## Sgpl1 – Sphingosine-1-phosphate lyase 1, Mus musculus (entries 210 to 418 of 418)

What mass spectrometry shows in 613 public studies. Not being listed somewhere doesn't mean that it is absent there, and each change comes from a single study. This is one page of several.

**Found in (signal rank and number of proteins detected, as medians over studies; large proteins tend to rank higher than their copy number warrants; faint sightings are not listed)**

  retinal progenitor cells	#2100 of 4700 (1 study)
  late 1-cell embryo	#2200 of 5200 (2 studies, 1900 to 2500)
  cardiomyocytes	#2300 of 5800 (2 studies, 1900 to 2700)
  cytotoxic T cells	#2500 of 6600 (5 studies, 2300 to 3200)
  Pfa1 embryonic fibroblasts	#1600 of 2800 (1 study)
  lung tumor-derived cells	#1400 of 2000 (1 study)
  testis	#2400 of 5900 (7 studies, 1200 to 4300)
  circle of Willis	#2000 of 4000 (1 study)
  calvaria	#2100 of 4600 (1 study)
  cardiac outflow tract	#2500 of 6200 (1 study)
  sublingual gland	#2000 of 3900 (1 study)
  mixed forebrain culture	#1900 of 3300 (1 study)
  round spermatids	#2500 of 6100 (2 studies, 2400 to 2600)
  MII oocytes	#2300 of 5200 (2 studies, 2100 to 2600)
  prefrontal cortex	#2500 of 6200 (3 studies, 2000 to 2800)
  primary neurons	#3100 of 9200 (1 study)
  lens	#1800 of 3200 (1 study)
  saliva	#1700 of 2700 (1 study)
  oocytes	#2100 of 3900 (3 studies, 1800 to 2500)
  kidney tubules	#2700 of 6100 (2 studies, 2200 to 3200)
  pancreatic cancer organoids	#2500 of 5100 (1 study)
  heart	#2500 of 4900 (12 studies, middle half 2000 to 2900)
  naive CD4+ T cells	#2200 of 3800 (2 studies, 1600 to 2800)
  blood progenitor cells	#3300 of 8300 (1 study)
  pancreatic ductal adenocarcinoma xenograft (Homo sapiens with Mus musculus)	#2000 of 2800 (1 study)
  forearm bone	#3000 of 6400 (1 study)
  striatum	#3300 of 7800 (3 studies, 3000 to 3300)
  Ba/F3 cells	#2600 of 4900 (1 study)
  femur	#3000 of 6200 (1 study)
  activated CD4+ T cells	#2600 of 4800 (1 study)
  Hoxb8 progenitor cells	#2600 of 4800 (1 study)
  full-grown oocytes	#2400 of 3800 (2 studies)
  skeletal muscle	#2900 of 5600 (4 studies, 1300 to 3500)
  corpus callosum	#2800 of 5100 (2 studies, 2500 to 3000)
  kidney medullary cells	#2500 of 4200 (1 study)
  glomerular endothelial cells	#2500 of 4000 (1 study)
  spinal cord	#2900 of 5300 (2 studies, 2000 to 3800)
  bone marrow pro/pre-B cells	#2600 of 4200 (1 study)
  cerebellum	#3000 of 5700 (6 studies, 1600 to 4400)
  pelvis	#3100 of 6100 (1 study)
  brain	#3200 of 6300 (22 studies, middle half 2500 to 3800)
  liver endothelial cells	#2700 of 4100 (1 study)
  hippocampus	#3400 of 6600 (13 studies, middle half 3000 to 3700)
  T-cell blasts	#2700 of 4100 (1 study)
  thalamus	#4000 of 8800 (1 study)
  neural retina	#3300 of 6200 (2 studies, 3000 to 3700)
  brainstem	#3000 of 5000 (2 studies, 2100 to 3800)
  soleus muscle	#3000 of 5000 (3 studies, 2100 to 3300)
  right atrium	#3200 of 5500 (1 study)
  cerebral cortex	#3700 of 7000 (5 studies, 1400 to 4600)
  left atrium	#3300 of 5500 (1 study)
  dentate gyrus	#3100 of 4700 (1 study)
  right ventricle	#3200 of 5000 (2 studies, 3100 to 3300)
  retina	#3600 of 6100 (5 studies, 2800 to 4700)
  left ventricle	#3300 of 4900 (3 studies, 3000 to 3300)

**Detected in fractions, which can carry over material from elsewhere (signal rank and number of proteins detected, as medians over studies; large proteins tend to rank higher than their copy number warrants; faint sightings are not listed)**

  intestine, integral membranes	#38 of 1900 (1 study)
  urinary bladder, integral membranes	#78 of 1800 (1 study)
  bone marrow-derived macrophages, phagosomes	#97 of 2100 (1 study)
  GT1-7 cells, mitochondria	#200 of 3400 (1 study)
  GT1-7 cells, light organelle pellet	#230 of 3500 (1 study)
  B16-F10 cells, protein aggregates	#170 of 1400 (1 study)
  spleen, integral membranes	#240 of 2200 (1 study)
  bone marrow, membranes	#530 of 8500 (1 study)
  leptotene/zygotene spermatocytes, chromatin	#240 of 1700 (1 study)
  J774 macrophages, light membranes	#350 of 3100 (1 study)
  C2C12 cells, cytoplasm	#540 of 6900 (1 study)
  lung, integral membranes	#330 of 2200 (1 study)
  lung, extracellular vesicles	#370 of 2600 (1 study)
  splenic dendritic cells, intracellular compartment	#290 of 1500 (1 study)
  bone marrow-derived dendritic cells, phagosomes	#370 of 2300 (1 study)
  placenta, extracellular vesicles	#310 of 1200 (1 study)
  primary hepatocytes, insoluble fraction	#430 of 2200 (1 study)
  primary myoblasts, cytoplasm	#600 of 3800 (1 study)
  intestinal organoids, mitochondria	#500 of 2700 (1 study)
  kidney, integral membranes	#410 of 1700 (1 study)
  hepatic stellate cells, membranes	#640 of 3900 (1 study)
  frontal cortex, synaptosomes	#590 of 3000 (1 study)
  pluripotent stem cells, chromatin	#870 of 5600 (1 study)
  adipocytes, extracellular vesicles	#500 of 1800 (1 study)
  embryonic fibroblasts, membranes	#730 of 3700 (1 study)
  E0771 LM2 cells, plasma membrane	#780 of 3300 (1 study)
  RAW264.7 cells, phagosomes	#720 of 2800 (1 study)
  liver, cytoplasm	#1200 of 6600 (1 study)
  brain microvessels, microvascular fragments	#1400 of 9100 (1 study)
  liver, mitochondria	#800 of 2700 (1 study)
  brown adipose tissue, mitochondria	#1000 of 4300 (1 study)
  brown adipocytes, mitochondria	#890 of 3200 (1 study)
  small intestinal epithelial cells, membranes	#1300 of 6400 (1 study)
  gonadal white adipocytes, culture medium	#1400 of 6900 (1 study)
  mesothelial cells, membranes	#1400 of 6000 (1 study)
  stem cells, chromatin	#1300 of 4600 (1 study)
  embryonic stem cells, chromatin	#2000 of 7900 (1 study)

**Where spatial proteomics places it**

  endoplasmic reticulum	cortical neurons, kidney, liver
  endoplasmic reticulum and golgi apparatus	E14TG2a cells

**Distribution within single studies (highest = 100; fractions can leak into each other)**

  mesangial cells 100, podocytes 69, glomerular endothelial cells 20
  liver 100, kidney 56, brain 27
  spleen 100, lung 47, kidney 43, thymus 31
  blastocyst 100, late 2-cell embryo 62, late 1-cell embryo 57, 8-cell embryo 51, down to morula 44
  cultured microglia 100, microglia 56, BV-2 cells 43
  liver 100, kidney 58, brain 37
  small intestine 100, spleen 65, bone marrow 64, gonadal adipose tissue 47, down to brain 12
  paw skin 100, dorsal root ganglion 43, sciatic nerve 30, dorsal spinal cord 15
  fractions of neural stem cells: nucleus 100, whole 47, cytosol 21
  olfactory bulb 100, cerebellum 41, striatum 34, hippocampus 29, down to frontal cortex 21
  fractions of 4T1 cells: 2800 g pellet 100, blebbisomes 82, large extracellular vesicles 44, motile vesicles 21, down to small extracellular vesicles 5

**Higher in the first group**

  aorta arch of adult male Ldlr-/- mice | high-fat diet vs normal chow diet | 5.6× (n=5)
  aorta of Ldlr-deficient mice | high-fat diet vs regular chow diet, 6 months | quantified only in HFD 6 months (n=4)
  primary B cells from mouse lymph nodes | MYCi361 vs untreated, both activated | 1.5× (n=3)
  cytoplasmic fraction of bone marrow cells from INR leukemic mice co-cultured with bone marrow endothelial cells | Compound 27 Elovl1 inhibitor (5 days) vs vehicle | 2.1× (n=3)
  membrane fraction of bone marrow cells from INR leukemic mice co-cultured with bone marrow endothelial cells | Compound 27 Elovl1 inhibitor (7 days) vs vehicle | 4× (n=3)
  crude mitochondrial fraction from brown adipose tissue of adult mice | cold (6 °C) for 7 days vs thermoneutrality (30 °C) | quantified only in cold 7 d (n=3)
  primary CD4+ T cells from mice transduced with an empty vector | CD3/CD28 activation for 48 h vs non-stimulated, empty vector | 1.6× (n=4)
  corpus callosum of mice | lysolecithin lesion at 7 dpi vs no injection | 2.9× (n=4)
  corpus callosum of mice | lysolecithin lesion at 14 dpi vs no injection | 3× (n=5)
  mouse embryonic fibroblasts and early iPSC colonies during reprogramming with Yamanaka factors | CYLD-deficient vs wild-type, day 3 of reprogramming | 2.1× (n=3)
  mouse embryonic fibroblasts and early iPSC colonies during reprogramming with Yamanaka factors | CYLD-deficient vs wild-type, day 4 of reprogramming | 1.6× (n=3)
  epididymal visceral white adipose tissue of mice | 4 weeks high-fat diet then 4 weeks chow vs 8 weeks regular chow | 2.3× (n=5)
  mouse EPP2 pancreatic cancer cells with doxycycline-induced Cas9 | Elp3 knockout vs control, both DMSO | 1.6× (n=5)
  mouse EPP2 pancreatic cancer cells with doxycycline-induced Cas9 | Ctu1 knockout vs control, both with 50 nM rapamycin | 1.5× (n=5)
  mouse EPP2 pancreatic cancer cells with doxycycline-induced Cas9 | 50 nM rapamycin (40 h) vs DMSO in Ctu1 knockout cells | 1.6× (n=5)
  heart of young mice | cardiac-specific Cox10 knockout vs wild type | 1.8× (n=5)
  mouse Hepa1-6 hepatoma cells | 6-AN/Cys@ZIF-8 (24 h) vs untreated | 1.6× (n=4)
  mouse HL-1 cardiomyocyte cells | hypoxia (10% O2) 24 h vs normoxia | 1.7× (n=3)
  mouse HL-1 cardiomyocyte cells | hypoxia (10% O2) 48 h vs normoxia | 2.6× (n=3)
  neutrophils differentiated from mouse Hoxb8 cells for 4 days vs mouse Hoxb8 cell-derived progenitors, before differentiation | day 4 neutrophils vs day 0 progenitors, control cells | 5.2× (n=3)
  mini-gut organoids grown from mouse Lgr5+ intestinal stem cells in Matrigel | differentiated enterocyte-like state (Wnt inhibition with IWP-2) vs crypt-like state (Wnt stimulation with CHIR99021) | 2.2× (n=3)
  mini-gut organoids grown in Matrigel from mouse Lgr5+ intestinal stem cells | differentiated (Wnt inhibition, IWP-2) vs crypt-like (Wnt stimulation, CHIR99021) | 2.2× (n=3)
  kidney of adult mice | unilateral ureteral obstruction vs sham operation | 8× (n=5)
  Slc33a1 knockout KPK mouse lung cancer cells | Slc33a1 knockout with empty vector vs Slc33a1 cDNA add-back | 1.4× (n=3)
  leukemia stem cell-enriched GFP+Kit+ bone marrow cells from mice transplanted with LSK cells transduced with an oncogene | AML1-ETO-driven vs MLL-AF9-driven leukemia | 6.6× (n=4)
  Lin-negative leukemia stem cells sorted from spleens of leukemic mice | Slc6a6 (TauT) knockout vs wild type | 4.2× (n=5)
  mitochondria isolated from liver of adult C3H/HeJ mice | DEN-induced tumor vs nontumor tissue of DEN-treated mice | 2× (n=9)
  cytoplasmic fraction of livers from 3-month-old C57BL/6 mice | hepatocyte-specific Atg7 knockout vs control | 1.7×
  lung tissue of mice | bleomycin-induced fibrosis at day 28 vs healthy day 0 | 1.5× (n=4)
  lung tissue of mice | bleomycin vs saline, in Vcan heterozygous mice | 2.7× (n=3)
  lung of adult C57BL/6J mice | bleomycin (21 days) vs PBS, in wild type | 1.3× (n=3)
  mouse embryonic fibroblast (MEF) cells | osmotic stress (sucrose 450 mosm/L, 24 h) vs control medium, both mock transfected | 2.3× (n=5)
  mouse embryonic fibroblast (MEF) cells | osmotic stress (sucrose 450 mosm/L, 24 h) vs control medium, both Bpgm knockdown | 2.4× (n=5)
  oocyte-like cells (mini-oocytes) induced in culture from mouse embryonic stem cells vs fully grown oocytes collected from ovaries of mice | 4F mini-oocytes (day 21) vs in vivo fully grown oocytes | 1.5× (n=3)
  pancreatic islets of female mice | beta-cell Vps41 knockout vs floxed control | 1.6× (n=3)
  islets of Langerhans from young adult mice | beta-cell Atg7 knockout vs littermate control | 1.4× (n=3)
  right ventricle of mice | Pkp2 conditional knockout vs control | 1.5× (n=5)
  sorted male germ cells from mouse testis | round spermatids vs late diplotene spermatocytes | 2.4× (n=3)
  small intestinal crypts of young mice | dietary restriction vs ad libitum feeding | 1.7× (n=4)
  sorted male germ cells from mouse testis | zygotene vs leptotene spermatocytes | 1.8× (n=3)
  spleen of C57BL/6J mice | 4 weeks vs 1 week of age | 1.8× (n=10)
  superior mesenteric artery of 14-week-old mice | smooth muscle-specific LRP1 knockout vs wild type | 10× (n=4)
  testis of 11-month-old male mice | human aromatase overexpression (AROM+) vs wild type | 3.1× (n=3)

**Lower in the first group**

  adipocyte-derived extracellular vesicles from epididymal white adipose tissue of male C57BL/6J mice, isolated by ultracentrifugation | obese vs lean mice, ultracentrifugation-isolated AdEVs | 1.8× (n=4)
  adipocyte-derived extracellular vesicles from epididymal white adipose tissue of male C57BL/6J mice, isolated by size-exclusion chromatography | obese vs lean mice, SEC-isolated AdEVs | 2.5× (n=4)
  primary B cells from mouse lymph nodes | activated vs naive | 1.6× (n=3)
  B cells purified from lymph nodes of adult C57BL/6 mice | anti-IgM (40 h) vs naive | 1.8× (n=3)
  B cells purified from lymph nodes of adult C57BL/6 mice | anti-IgM + anti-CD40 (40 h) vs naive | 1.9× (n=3)
  B cells purified from lymph nodes of adult C57BL/6 mice | anti-IgM + anti-CD40 + IL-4 (40 h) vs naive | 1.7× (n=3)
  B cells purified from lymph nodes of adult C57BL/6 mice | anti-IgM + IL-4 (40 h) vs naive | 1.6× (n=3)
  brain of C57BL/6J mice | 4 weeks vs 1 week of age | 1.5× (n=9)
  C2C12 mouse myotubes | T-cadherin siRNA vs control siRNA | 2× (n=4)
  CD8+ T cells from wild-type mice | CD3/CD28 stimulation for 48 h vs not stimulated, Foxk1 knockout | 2.1× (n=4)
  decellularized extracellular matrix of colon from mice | DSS colitis day 10 vs healthy | 2.7× (n=5)
  decellularized extracellular matrix of colon from mice | DSS colitis day 38 vs healthy | 3.6× (n=5)
  mouse embryonic fibroblasts and early iPSC colonies during reprogramming with Yamanaka factors | day 3 vs day 0 of reprogramming, wild-type | 2.6× (n=3)
  mouse embryonic fibroblasts and early iPSC colonies during reprogramming with Yamanaka factors | day 3 vs day 0 of reprogramming, CYLD-deficient | 2× (n=3)
  mouse embryonic stem cells (E14TG2a) differentiated towards epiblast-like cells | 48 h of epiblast-like cell induction vs untreated | 1.8× (n=4)
  mouse embryonic stem cells (E14TG2a) differentiated towards epiblast-like cells | 72 h of epiblast-like cell induction vs untreated | 2.1× (n=4)
  epiblast-like cells differentiated for 48 h from mouse J1 embryonic stem cells vs naive mouse J1 embryonic stem cells cultured in 2i/LIF | epiblast-like cells (48 h differentiation) vs naive embryonic stem cells, both wild type | 1.5× (n=3)
  immortalized mouse macrophages (wild type) | LPS (6 h) vs untreated | 1.5× (n=3)
  immortalized mouse macrophages (wild type) | LPS (24 h) vs untreated | 1.5× (n=3)
  immortalized mouse macrophages with CRISPR MARCKS knockout | LPS (6 h) vs untreated, in MARCKS knockout cells | 2× (n=3)
  immortalized mouse macrophages with CRISPR MARCKS knockout | LPS (24 h) vs untreated, in MARCKS knockout cells | 1.8× (n=3)
  liver of mice | high-fat diet vs normal chow diet | 1.7× (n=8)
  allograft tumors of mouse melanoma cells grown in C57BL/6 mice | Ndufs4 knockout vs non-targeting control | 1.3× (n=4)
  oocytes isolated from mouse ovaries | postnatal day 10 vs day 5 | 1.6× (n=6)
  back skin of mice | old vs young | 1.5× (n=4)
  sorted male germ cells from mouse testis | early pachytene vs zygotene spermatocytes | 1.5× (n=3)

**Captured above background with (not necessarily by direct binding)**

  immunoprecipitates from the cytoplasmic fraction of mouse B16 melanoma cells | anti-EZH2 pull-down vs IgG control | quantified only in EZH2 IP (n=3)
  streptavidin pull-downs of biotinylated proteins from BV-2 mouse microglia expressing TurboID alone vs streptavidin pull-downs of biotinylated proteins from untransduced BV-2 mouse microglia | TurboID-expressing cells vs untransduced cells, both with biotin and PBS | 2.5× (n=3)
  BiCAP GFP-trap pull-downs of FAM134B1-Venus fragment complexes from C2C12 myotubes | FAM134B1/FAM134B2 complex pull-down vs uninduced control | 2× (n=4)
  anti-GFP pull-downs from mouse CAD cells | IRSp53-GFP pull-down vs GFP alone, both untreated | quantified only in IRSp53 untreated (n=5)
  anti-FLAG pull-downs from crude mitochondria of colon of 13-week-old mice | Tfam-FLAG vs wild-type anti-FLAG pull-down, high-salt buffer | quantified only in FLAG high salt (n=4)
  streptavidin pull-downs from mouse MuTuDC dendritic cells expressing TurboID-IRAP | biotin added vs no biotin, after yeast cell uptake | 2.3× (n=4)
  nucleic acid affinity pull-downs from lysates of mouse RAW 264.7 macrophages | poly(A:U) vs poly(U) | 2.2× (n=4)
  nucleic acid affinity pull-downs from lysates of mouse RAW 264.7 macrophages | double-stranded ISD vs single-stranded ISD DNA | 3.4× (n=4)
  nucleic acid affinity pull-downs from lysates of mouse RAW 264.7 macrophages | RNA:ISD hybrid vs single-stranded ISD DNA | 3.2× (n=4)
  nucleic acid affinity pull-downs from lysates of mouse RAW 264.7 macrophages | 5' triphosphate ssRNA vs 5' hydroxyl ssRNA | quantified only in ssRNA-PPP (n=4)
  nucleic acid affinity pull-downs from lysates of mouse RAW 264.7 macrophages | 5' cap0 ssRNA vs 5' hydroxyl ssRNA | quantified only in ssRNA-CAP0 (n=4)

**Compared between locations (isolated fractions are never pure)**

  extracellular vesicles from mouse 4T1 breast cancer cells | MoVes vs small EVs | 4.2× higher (n=3)
  extracellular vesicles from mouse 4T1 breast cancer cells | MoVes vs large EVs | 2.5× lower (n=3)
  Mus musculus | brain capillary fraction vs whole brain lysate | 2.1× higher (n=4)
  Mus musculus | isolated brain endothelial cells vs full brain tissue | 3.3× higher (n=4)
  Mus musculus | cTECs vs mTECs | 1.7× higher (n=3)
  Mus musculus | dorsal spinal cord vs dorsal root ganglia | 2.8× lower (n=6)
  FACS-sorted cells from mouse embryonic stem cell-derived gastruloids | RFP-positive vs reporter-negative cells | 2× higher (n=3)
  laser-capture microdissected regions of mouse small intestine | crypt region (Paneth cell-enriched) vs villi | 3.9× lower (n=3)
  Mus musculus | kidney vs brain | 2.1× higher (n=2)
  Mus musculus | kidney vs brain | 1.5× higher (n=2)
  Mus musculus nuclear extract | kidney vs liver, ZT4 | 3.1× lower (n=3)
  Mus musculus nuclear extract | kidney vs liver, ZT7 | 2.9× lower (n=3)
  hepatocytes sorted by CD73 and E-cadherin from mouse liver | lobule layer 8 vs lobule layer 1 | 1.7× higher (n=5)
  Mus musculus | liver vs brain | 3.7× higher (n=2)
  Mus musculus | liver vs brain | 2.6× higher (n=2)
  Mus musculus nuclear extract | lung vs liver, ZT7 | 1.9× lower (n=3)
  Mus musculus | mesangial cells vs endothelial cells | 3.7× higher (n=5)
  mouse neural stem cells | nucleus vs whole cell input | 2.1× higher (n=4)
  mouse neural stem cells | nucleus vs cytosol | 4.4× higher (n=4)
  Mus musculus | sorted mast cells vs total peritoneal exudate cells | 2.2× higher (n=6)
  Mus musculus | podocytes vs endothelial cells | 3.2× higher (n=5)
  Mus musculus | epithelial cell-enriched fraction vs whole jejunum tissue | 1.7× higher (n=9)
  Mus musculus | thymus vs spleen | 3.7× lower (n=3)

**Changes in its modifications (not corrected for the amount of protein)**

  S139 phosphorylation (Q8R0X7): ULK1/ULK2 double knockout mouse embryonic fibroblasts | human ULK1 re-expression vs vector control, both starved in HBSS | 16× higher (n=5)